Title: Homo sapiens RPS4Y2 – Small ribosomal subunit protein eS4, Y isoform 2

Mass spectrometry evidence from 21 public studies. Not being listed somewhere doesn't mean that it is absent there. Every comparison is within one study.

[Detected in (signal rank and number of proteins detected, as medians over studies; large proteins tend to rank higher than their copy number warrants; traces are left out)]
• aortic smooth muscle cells — no. 87 of 5300 (1 study)
• KCNR cells — no. 280 of 8700 (1 study)
• OCI cells — no. 220 of 2900 (1 study)
• MAST109 cells — no. 380 of 8700 (1 study)
• Mast97 cells — no. 390 of 8700 (1 study)
• ventricular zone — no. 280 of 2600 (1 study)
• cortical plate — no. 320 of 2600 (1 study)
• HaCaT cells (Homo sapiens with Human alphaherpesvirus 1) — no. 600 of 5800 (1 study)
• neuroepithelial stem cells — no. 490 of 3200 (1 study)
• Caki-1 cells — no. 520 of 2200 (1 study)
• differentiated neurons — no. 630 of 3200 (1 study)
• C-33 A cells — no. 550 of 1400 (1 study)
• aortic endothelial cells — no. 1900 of 8600 (1 study)
• 786-O cells — no. 840 of 1600 (1 study)
• kidney endothelial cells — no. 2000 of 8500 (1 study)
• SiHa cells — no. 970 of 1400 (1 study)
• brain endothelial cells — no. 2500 of 8500 (1 study)
• cardiac endothelial cells — no. 2500 of 8400 (1 study)
• blood outgrowth endothelial cells — no. 3400 of 8300 (1 study)
• THP-1 cells (Homo sapiens with Mycobacterium marinum) — no. 2100 of 3100 (1 study)
• liver endothelial cells — no. 3500 of 8400 (1 study)
• Jurkat cells — no. 3300 of 5900 (2 studies, 260 to 6200)
• HFFF-TERT fibroblasts (Homo sapiens with human cytomegalovirus) — no. 3500 of 5800 (1 study)
• KYSE-270 cells — no. 5700 of 8300 (1 study)
• colorectal tumor — no. 6400 of 10000 (1 study)

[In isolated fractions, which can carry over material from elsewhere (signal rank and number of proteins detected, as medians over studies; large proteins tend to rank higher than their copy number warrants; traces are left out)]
• Man-13 embryonic stem cells, culture medium — no. 120 of 2300 (1 study)
• Jurkat cells, extracellular vesicles — no. 310 of 1600 (1 study)
• MDA-MB-231 cells, mitochondria — no. 470 of 2100 (1 study)
• T47D cells, mitochondria — no. 470 of 2100 (1 study)
• K562 cells, lysosomes — no. 730 of 3700 (1 study)
• HEK293 cells, soluble fraction — no. 1100 of 4300 (1 study)
• K562 cells, lysosomal insoluble fraction — no. 1000 of 3600 (1 study)

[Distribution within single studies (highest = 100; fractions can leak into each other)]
• fractions of neural stem cells: cytosol 100, whole 95, nucleus 42

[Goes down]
• human neocortex-derived neuroepithelial stem cell cultures; 90 days of differentiation vs undifferentiated stem cells: 1.9-fold (n=3)
• formalin-fixed paraffin-embedded testis biopsies from men with azoospermia; Sertoli cell only syndrome vs obstructive azoospermia with normal spermatogenesis: 6-fold (n=9)

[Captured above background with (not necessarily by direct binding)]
• anti-ARID1A co-immunoprecipitations from human HBLAK urothelial cells; ARID1A antibody pull-down vs IgG control: quantified only in ARID1A IP (n=3)

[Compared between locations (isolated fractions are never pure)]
• human neural stem cells; nucleus vs whole cell input: 2.3-fold lower (n=4)
• human neural stem cells; nucleus vs cytosol: 2.4-fold lower (n=4)